Protein kish (Tmem167a), Rattus norvegicus [D3ZKR8]

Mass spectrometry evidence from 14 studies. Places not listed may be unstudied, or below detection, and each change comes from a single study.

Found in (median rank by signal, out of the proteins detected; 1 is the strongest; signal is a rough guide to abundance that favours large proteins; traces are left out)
• bone marrow mesenchymal stromal cells [#940 of 7300 (1 study)]
• prostate [#820 of 3900 (1 study)]
• oligodendrocyte precursor cells [#870 of 3400 (1 study)]
• INS-1E cells [#1500 of 10000 (1 study)]
• atrial cardiomyocytes [#1400 of 4400 (1 study)]
• NR8383 cells [#2200 of 6000 (1 study)]
• astrocytes [#2500 of 3700 (1 study)]
• heart left ventricle [#2600 of 3900 (1 study)]
• submandibular gland [#3100 of 4700 (1 study)]
• frontal cortex [#3800 of 6700 (1 study)]
• hippocampus [#4700 of 8500 (2 studies, 3600 to 5800)]

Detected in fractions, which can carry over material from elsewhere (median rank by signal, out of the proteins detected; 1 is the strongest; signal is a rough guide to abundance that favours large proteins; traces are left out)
• liver, microsomes [#360 of 5400 (1 study)]
• INS-1E cells, membranes [#730 of 9300 (1 study)]
• brain, synaptic vesicles [#830 of 3200 (1 study)]

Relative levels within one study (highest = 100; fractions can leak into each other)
• fractions of INS-1E cells: membranes 100, whole 43, nucleus 18, cytoplasm 4

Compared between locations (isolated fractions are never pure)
• cytoplasm vs total lysate, in Rattus norvegicus INS-1E cells: 15× lower (n=3)
• membrane fraction vs total lysate, in Rattus norvegicus INS-1E cells: 1.9× higher (n=3)
• nucleus vs total lysate, in Rattus norvegicus INS-1E cells: 2.5× lower (n=3)